# Ighv1-55 – Immunoglobulin heavy variable 1-55, Mus musculus

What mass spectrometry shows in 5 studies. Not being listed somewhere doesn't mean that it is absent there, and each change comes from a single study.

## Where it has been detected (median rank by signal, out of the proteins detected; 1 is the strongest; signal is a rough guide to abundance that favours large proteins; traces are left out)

blood plasma: rank 190 of 590 (4 studies, 170 to 230)
bloodstream-form parasites (Trypanosoma brucei brucei with Mus musculus): rank 770 of 5300 (1 study)
spleen: rank 4700 of 8300 (1 study)
lung: rank 5500 of 7900 (1 study)

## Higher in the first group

12 days after Trypanosoma brucei brucei infection vs before infection, in control Black mice, in blood plasma of C57BL/6 (Black) mice: 10x (n=3)
12 days after Trypanosoma brucei brucei infection vs before infection, in haptoglobin-knockout mice, in blood plasma of haptoglobin-knockout mice: 15x (n=3)